## PS 23:0_18:1

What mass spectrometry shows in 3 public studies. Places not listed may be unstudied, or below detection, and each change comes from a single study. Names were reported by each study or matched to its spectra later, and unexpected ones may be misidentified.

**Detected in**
* brain (Mus musculus)	1 study
* liver (Mus musculus)	1 study

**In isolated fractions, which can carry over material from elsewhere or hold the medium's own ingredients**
* skeletal muscle, mitochondria (Mus musculus)	1 study